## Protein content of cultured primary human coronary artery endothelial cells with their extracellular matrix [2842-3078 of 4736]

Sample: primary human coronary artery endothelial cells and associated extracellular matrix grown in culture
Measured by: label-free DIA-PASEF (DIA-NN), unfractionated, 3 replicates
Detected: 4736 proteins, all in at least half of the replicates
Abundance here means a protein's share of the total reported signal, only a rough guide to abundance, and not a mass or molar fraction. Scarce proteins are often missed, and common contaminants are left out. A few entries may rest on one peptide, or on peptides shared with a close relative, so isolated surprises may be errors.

Gene	Accession	Name	Share (ppm)	Found in
LGALS8	O00214	Galectin-8	31	3/3
DPCD	Q9BVM2	Protein DPCD	31	3/3
RBM33	Q96EV2	RNA-binding protein 33	31	3/3
ASL	P04424	Argininosuccinate lyase	31	3/3
WRNIP1	Q96S55	ATPase WRNIP1	31	3/3
RRM1	P23921	Ribonucleoside-diphosphate reductase large subunit	31	3/3
PTK2	Q05397	Focal adhesion kinase 1	31	2/3
UBASH3A	P57075	Ubiquitin-associated and SH3 domain-containing protein A	31	2/3
EML4	Q9HC35	Echinoderm microtubule-associated protein-like 4	31	3/3
THOC3	Q96J01	THO complex subunit 3	31	2/3
FYTTD1	Q96QD9	UAP56-interacting factor	31	3/3
CBX5	P45973	Chromobox protein homolog 5	31	3/3
EVI5	O60447	Ecotropic viral integration site 5 protein homolog	31	2/3
CLIP2	Q9UDT6	CAP-Gly domain-containing linker protein 2	31	3/3
USP8	P40818	Ubiquitin carboxyl-terminal hydrolase 8	31	3/3
SUPT4H1	P63272	Transcription elongation factor SPT4	31	3/3
PPP2R1B	P30154	Serine/threonine-protein phosphatase 2A 65 kDa regulatory subunit A beta isoform	31	3/3
TOR1AIP2	Q9H496	Torsin-1A-interacting protein 2, isoform IFRG15	31	3/3
DIS3L2	Q8IYB7	DIS3-like exonuclease 2	31	3/3
HAX1	O00165	HCLS1-associated protein X-1	31	2/3
TIMM10	P62072	Mitochondrial import inner membrane translocase subunit Tim10	31	3/3
TPRG1L	Q5T0D9	Tumor protein p63-regulated gene 1-like protein	31	3/3
PRKCA	P17252	Protein kinase C alpha type	31	3/3
DDX41	Q9UJV9	Probable ATP-dependent RNA helicase DDX41	31	3/3
DPM1	O60762	Dolichol-phosphate mannosyltransferase subunit 1	31	3/3
PLCD1	P51178	1-phosphatidylinositol 4,5-bisphosphate phosphodiesterase delta-1	31	3/3
SDR39U1	Q9NRG7	Epimerase family protein SDR39U1	31	3/3
ASCC1	Q8N9N2	Activating signal cointegrator 1 complex subunit 1	31	3/3
ARHGEF12	Q9NZN5	Rho guanine nucleotide exchange factor 12	30	3/3
FNBP1L	Q5T0N5	Formin-binding protein 1-like	30	3/3
ZC3H14	Q6PJT7	Zinc finger CCCH domain-containing protein 14	30	3/3
PYCR3	Q53H96	Pyrroline-5-carboxylate reductase 3	30	3/3
PPP1R10	Q96QC0	Serine/threonine-protein phosphatase 1 regulatory subunit 10	30	3/3
ZNF638	Q14966	Zinc finger protein 638	30	3/3
EPN1	Q9Y6I3	Epsin-1	30	3/3
PCCB	P05166	Propionyl-CoA carboxylase beta chain, mitochondrial	30	3/3
TIMM22	Q9Y584	Mitochondrial import inner membrane translocase subunit Tim22	30	3/3
NDUFA3	O95167	NADH dehydrogenase [ubiquinone] 1 alpha subcomplex subunit 3	30	3/3
CAMK1	Q14012	Calcium/calmodulin-dependent protein kinase type 1	30	3/3
AK6	Q9Y3D8	Adenylate kinase isoenzyme 6	30	2/3
VPS37A	Q8NEZ2	Vacuolar protein sorting-associated protein 37A	30	3/3
PTK7	Q13308	Inactive tyrosine-protein kinase 7	30	3/3
FKBP8	Q14318	Peptidyl-prolyl cis-trans isomerase FKBP8	30	3/3
NUP42	O15504	Nucleoporin NUP42	30	3/3
CNOT4	O95628	CCR4-NOT transcription complex subunit 4	30	3/3
PKN1	Q16512	Serine/threonine-protein kinase N1	30	3/3
B4GALT1	P15291	Beta-1,4-galactosyltransferase 1	30	3/3
CAB39L	Q9H9S4	Calcium-binding protein 39-like	30	2/3
ARHGAP29	Q52LW3	Rho GTPase-activating protein 29	30	3/3
CFAP36	Q96G28	Cilia- and flagella-associated protein 36	30	3/3
ATG16L1	Q676U5	Autophagy-related protein 16-1	30	3/3
FOXK2	Q01167	Forkhead box protein K2	30	3/3
ACAD9	Q9H845	Complex I assembly factor ACAD9, mitochondrial	30	2/3
ZGPAT	Q8N5A5	Zinc finger CCCH-type with G patch domain-containing protein	30	3/3
MAX	P61244	Protein max	30	3/3
DDX20	Q9UHI6	Probable ATP-dependent RNA helicase DDX20	30	3/3
FXN	Q16595	Frataxin, mitochondrial	30	3/3
GTPBP4	Q9BZE4	GTP-binding protein 4	30	3/3
ZNF428	Q96B54	Zinc finger protein 428	30	3/3
TKFC	Q3LXA3	Triokinase/FMN cyclase	30	3/3
PUS1	Q9Y606	Pseudouridylate synthase 1 homolog	30	3/3
MRGBP	Q9NV56	MRG/MORF4L-binding protein	30	3/3
ENPP4	Q9Y6X5	Bis(5'-adenosyl)-triphosphatase ENPP4	30	3/3
SUGP1	Q8IWZ8	SURP and G-patch domain-containing protein 1	30	3/3
WDR74	Q6RFH5	WD repeat-containing protein 74	30	3/3
RBM34	P42696	RNA-binding protein 34	30	3/3
VCPIP1	Q96JH7	Deubiquitinating protein VCPIP1	30	3/3
RNF181	Q9P0P0	E3 ubiquitin-protein ligase RNF181	30	3/3
CYFIP1	Q7L576	Cytoplasmic FMR1-interacting protein 1	30	2/3
EIF4EBP1	Q13541	Eukaryotic translation initiation factor 4E-binding protein 1	30	3/3
MKNK1	Q9BUB5	MAP kinase-interacting serine/threonine-protein kinase 1	30	2/3
KRI1	Q8N9T8	Protein KRI1 homolog	30	3/3
TBL3	Q12788	Transducin beta-like protein 3	30	3/3
LIMD2	Q9BT23	LIM domain-containing protein 2	29	3/3
ATP5F1E/ATP5F1EP2	P56381	ATP synthase F(1) complex subunit epsilon, mitochondrial	29	2/3
PCOLCE	Q15113	Procollagen C-endopeptidase enhancer 1	29	2/3
UBP1	Q9NZI7	Upstream-binding protein 1	29	3/3
SREK1	A0A087WY03	Splicing regulatory glutamine/lysine-rich protein 1	29	3/3
MRPL16	Q9NX20	Large ribosomal subunit protein uL16m	29	3/3
HDDC3	Q8N4P3	Guanosine-3',5'-bis(diphosphate) 3'-pyrophosphohydrolase MESH1	29	3/3
THTPA	Q9BU02	Thiamine-triphosphatase	29	3/3
STK38L	Q9Y2H1	Serine/threonine-protein kinase 38-like	29	3/3
SVIL	O95425	Supervillin	29	3/3
ZC3HAV1L	Q96H79	Zinc finger CCCH-type antiviral protein 1-like	29	3/3
RFC4	P35249	Replication factor C subunit 4	29	3/3
GSPT2	Q8IYD1	Eukaryotic peptide chain release factor GTP-binding subunit ERF3B	29	3/3
MSH2	P43246	DNA mismatch repair protein Msh2	29	3/3
ASCC2	Q9H1I8	Activating signal cointegrator 1 complex subunit 2	29	2/3
VCAM1	P19320	Vascular cell adhesion protein 1	29	2/3
ADAM10	O14672	Disintegrin and metalloproteinase domain-containing protein 10	29	3/3
WDR13	Q9H1Z4	WD repeat-containing protein 13	29	3/3
MCCC1	Q96RQ3	Methylcrotonoyl-CoA carboxylase subunit alpha, mitochondrial	29	3/3
STEEP1	Q9H5V9	STING ER exit protein	29	3/3
CNP	P09543	2',3'-cyclic-nucleotide 3'-phosphodiesterase	29	3/3
LAMA5	O15230	Laminin subunit alpha-5	29	3/3
CNTN1	Q12860	Contactin-1	29	2/3
BRD3	Q15059	Bromodomain-containing protein 3	29	3/3
ERGIC1	Q969X5	Endoplasmic reticulum-Golgi intermediate compartment protein 1	29	2/3
ZBTB8OS	Q8IWT0	Protein archease	29	3/3
GLG1	Q92896	Golgi apparatus protein 1	29	3/3
SELENBP1	Q13228	Methanethiol oxidase	29	3/3
MRPL28	Q13084	Large ribosomal subunit protein bL28m	29	3/3
TFE3	P19532	Transcription factor E3	29	3/3
IARS2	Q9NSE4	Isoleucine--tRNA ligase, mitochondrial	29	2/3
PLA2G15	Q8NCC3	Lysosomal phospholipase A and acyltransferase	29	3/3
ITPKC	Q96DU7	Inositol-trisphosphate 3-kinase C	29	3/3
ERAP2	Q6P179	Endoplasmic reticulum aminopeptidase 2	29	3/3
TRMT5	Q32P41	tRNA (guanine(37)-N(1))-methyltransferase	29	3/3
EXOC4	Q96A65	Exocyst complex component 4	29	2/3
SCYL2	Q6P3W7	SCY1-like protein 2	29	3/3
TRAPPC6B	Q86SZ2	Trafficking protein particle complex subunit 6B	29	3/3
NCOR2	Q9Y618	Nuclear receptor corepressor 2	29	3/3
FBN1	P35555	Fibrillin-1	28	3/3
DAP3	P51398	Small ribosomal subunit protein mS29	28	3/3
ANKFY1	Q9P2R3	Rabankyrin-5	28	3/3
GPN1	Q9HCN4	GPN-loop GTPase 1	28	3/3
TM9SF1	O15321	Transmembrane 9 superfamily member 1	28	2/3
MICALL1	Q8N3F8	MICAL-like protein 1	28	3/3
RANGRF	Q9HD47	Ran guanine nucleotide release factor	28	3/3
RFK	Q969G6	Riboflavin kinase	28	3/3
HEXIM1	O94992	Protein HEXIM1	28	3/3
ABR	Q12979	Active breakpoint cluster region-related protein	28	3/3
ZC3H7B	Q9UGR2	Zinc finger CCCH domain-containing protein 7B	28	3/3
GALK2	Q01415	N-acetylgalactosamine kinase	28	3/3
PLIN2	Q99541	Perilipin-2	28	3/3
EIF2D	P41214	Eukaryotic translation initiation factor 2D	28	3/3
ATXN7L3B	Q96GX2	Ataxin-7-like protein 3B	28	3/3
GOLGA1	Q92805	Golgin subfamily A member 1	28	3/3
RFC5	P40937	Replication factor C subunit 5	28	2/3
JUND	P17535	Transcription factor JunD	28	2/3
FNDC3B	Q53EP0	Fibronectin type III domain-containing protein 3B	28	3/3
ACAD8	Q9UKU7	Isobutyryl-CoA dehydrogenase, mitochondrial	28	3/3
DHRS11	Q6UWP2	Dehydrogenase/reductase SDR family member 11	28	3/3
ATPAF2	Q8N5M1	ATP synthase mitochondrial F1 complex assembly factor 2	28	3/3
GALT	P07902	Galactose-1-phosphate uridylyltransferase	28	2/3
ELP5	Q8TE02	Elongator complex protein 5	28	3/3
SPPL2A	Q8TCT8	Signal peptide peptidase-like 2A	28	3/3
NDUFS2	O75306	NADH dehydrogenase [ubiquinone] iron-sulfur protein 2, mitochondrial	28	3/3
EIF2S3B	Q2VIR3	Eukaryotic translation initiation factor 2 subunit 3B	28	2/3
LSS	P48449	Lanosterol synthase	28	2/3
TSEN34	Q9BSV6	tRNA-splicing endonuclease subunit Sen34	28	3/3
GMPR	P36959	GMP reductase 1	28	3/3
NDUFB7	P17568	NADH dehydrogenase [ubiquinone] 1 beta subcomplex subunit 7	28	3/3
TOP2B	Q02880	DNA topoisomerase 2-beta	28	3/3
PRKAA1	Q13131	5'-AMP-activated protein kinase catalytic subunit alpha-1	28	3/3
GORASP2	Q9H8Y8	Golgi reassembly-stacking protein 2	28	3/3
PANK4	Q9NVE7	4'-phosphopantetheine phosphatase	28	3/3
LIMD1	Q9UGP4	LIM domain-containing protein 1	28	3/3
CUL2	Q13617	Cullin-2	28	2/3
C9orf78	Q9NZ63	Splicing factor C9orf78	28	3/3
GSTZ1	O43708	Maleylacetoacetate isomerase	28	2/3
CILP2	Q8IUL8	Cartilage intermediate layer protein 2	28	2/3
OTULIN	Q96BN8	Ubiquitin thioesterase otulin	28	3/3
SMC2	O95347	Structural maintenance of chromosomes protein 2	28	3/3
TTL	Q8NG68	Tubulin--tyrosine ligase	28	2/3
SFSWAP	Q12872	Splicing factor, suppressor of white-apricot homolog	28	3/3
PEAR1	Q5VY43	Platelet endothelial aggregation receptor 1	28	3/3
NMRAL1	Q9HBL8	NmrA-like family domain-containing protein 1	28	3/3
DKC1	O60832	H/ACA ribonucleoprotein complex subunit DKC1	28	3/3
PSTPIP2	Q9H939	Proline-serine-threonine phosphatase-interacting protein 2	28	3/3
SF3B5	Q9BWJ5	Splicing factor 3B subunit 5	28	2/3
NMNAT1	Q9HAN9	Nicotinamide/nicotinic acid mononucleotide adenylyltransferase 1	28	3/3
NSDHL	Q15738	Sterol-4-alpha-carboxylate 3-dehydrogenase, decarboxylating	27	3/3
RRP1	P56182	Ribosomal RNA processing protein 1 homolog A	27	2/3
THSD4	Q6ZMP0	Thrombospondin type-1 domain-containing protein 4	27	3/3
GCAT	O75600	2-amino-3-ketobutyrate coenzyme A ligase, mitochondrial	27	2/3
STXBP1	P61764	Syntaxin-binding protein 1	27	3/3
PPOX	P50336	Protoporphyrinogen oxidase	27	3/3
CXorf38	Q8TB03	Uncharacterized protein CXorf38	27	3/3
PPP3CC/PPP3CA	P48454	Serine/threonine-protein phosphatase 2B catalytic subunit gamma isoform	27	3/3
SMAD4	Q13485	Mothers against decapentaplegic homolog 4	27	3/3
INTS13	Q9NVM9	Integrator complex subunit 13	27	3/3
JCAD	Q9P266	Junctional cadherin 5-associated protein	27	3/3
VPS45	Q9NRW7	Vacuolar protein sorting-associated protein 45	27	3/3
MNAT1	P51948	CDK-activating kinase assembly factor MAT1	27	3/3
HDHD3	Q9BSH5	Haloacid dehalogenase-like hydrolase domain-containing protein 3	27	3/3
CENPV	Q7Z7K6	Centromere protein V	27	3/3
PEAK1	Q9H792	Inactive tyrosine-protein kinase PEAK1	27	2/3
MED18	Q9BUE0	Mediator of RNA polymerase II transcription subunit 18	27	3/3
MRPS35	P82673	Small ribosomal subunit protein mS35	27	3/3
RWDD1	Q9H446	RWD domain-containing protein 1	27	3/3
RBM27	Q9P2N5	RNA-binding protein 27	27	3/3
PLRG1	O43660	Pleiotropic regulator 1	27	3/3
SCOC	Q9UIL1	Short coiled-coil protein	27	3/3
TXNRD2	Q9NNW7	Thioredoxin reductase 2, mitochondrial	27	3/3
LGALSL	Q3ZCW2	Galectin-related protein	27	3/3
ZCCHC8	Q6NZY4	Zinc finger CCHC domain-containing protein 8	27	3/3
HPSE	Q9Y251	Heparanase	27	2/3
ECD	O95905	Protein ecdysoneless homolog	27	3/3
RPL29	P47914	Large ribosomal subunit protein eL29	27	3/3
TOX4	O94842	TOX high mobility group box family member 4	27	3/3
ANKRD50	Q9ULJ7	Ankyrin repeat domain-containing protein 50	27	3/3
RAC1	P63000	Ras-related C3 botulinum toxin substrate 1	27	2/3
TFDP1	Q14186	Transcription factor Dp-1	27	3/3
MSI2	Q96DH6	RNA-binding protein Musashi homolog 2	27	3/3
HABP2	Q14520	Factor VII-activating protease	26	3/3
MICAL1	Q8TDZ2	[F-actin]-monooxygenase MICAL1	26	3/3
NDUFA12	Q9UI09	NADH dehydrogenase [ubiquinone] 1 alpha subcomplex subunit 12	26	3/3
SCYL1	Q96KG9	N-terminal kinase-like protein	26	3/3
RAB5A	P20339	Ras-related protein Rab-5A	26	3/3
ZC3HC1	Q86WB0	Zinc finger C3HC-type protein 1	26	3/3
CUL4A/CUL4B	Q13619	Cullin-4A	26	2/3
CCDC9B	Q6ZUT6	Coiled-coil domain-containing protein 9B	26	3/3
COPS7B	Q9H9Q2	COP9 signalosome complex subunit 7b	26	3/3
RFLNB	Q8N5W9	Refilin-B	26	3/3
RNF31	Q96EP0	E3 ubiquitin-protein ligase RNF31	26	3/3
GTF2B	Q00403	Transcription initiation factor IIB	26	3/3
CBS	P35520	Cystathionine beta-synthase	26	3/3
CDH11	P55287	Cadherin-11	26	3/3
GEMIN6	Q8WXD5	Gem-associated protein 6	26	3/3
ETFDH	Q16134	Electron transfer flavoprotein-ubiquinone oxidoreductase, mitochondrial	26	3/3
KIAA1191	Q96A73	Putative monooxygenase p33MONOX	26	3/3
GIMAP8	Q8ND71	GTPase IMAP family member 8	26	3/3
MCM5	P33992	DNA replication licensing factor MCM5	26	3/3
SURF6	O75683	Surfeit locus protein 6	26	3/3
PDGFB	P01127	Platelet-derived growth factor subunit B	26	3/3
TRIM47	Q96LD4	E3 ubiquitin-protein ligase TRIM47	26	3/3
ADRM1	Q16186	Proteasomal ubiquitin receptor ADRM1	26	3/3
DNAJC17	Q9NVM6	DnaJ homolog subfamily C member 17	26	3/3
WDR37	Q9Y2I8	WD repeat-containing protein 37	26	3/3
GID8	Q9NWU2	Glucose-induced degradation protein 8 homolog	26	3/3
USF1	P22415	Upstream stimulatory factor 1	26	2/3
SAMM50	Q9Y512	Sorting and assembly machinery component 50 homolog	26	3/3
MIER1	Q8N108	Mesoderm induction early response protein 1	26	2/3
PRKACA/PRKACB	P17612	cAMP-dependent protein kinase catalytic subunit alpha	26	2/3
PRP4K	Q13523	Serine/threonine-protein kinase PRP4 homolog	26	3/3
MAFF	Q9ULX9	Transcription factor MafF	26	3/3
PDF	Q9HBH1	Peptide deformylase, mitochondrial	25	3/3
ITPK1	Q13572	Inositol-tetrakisphosphate 1-kinase	25	3/3
CPD	O75976	Carboxypeptidase D	25	3/3
NDUFA9	Q16795	NADH dehydrogenase [ubiquinone] 1 alpha subcomplex subunit 9, mitochondrial	25	2/3
ARFIP2	P53365	Arfaptin-2	25	3/3
MSRB2	Q9Y3D2	Methionine-R-sulfoxide reductase B2, mitochondrial	25	2/3
NBN	O60934	Nibrin	25	3/3
WDR47	O94967	WD repeat-containing protein 47	25	3/3
WBP2	Q969T9	WW domain-binding protein 2	25	3/3
ZFYVE1	Q9HBF4	Zinc finger FYVE domain-containing protein 1	25	3/3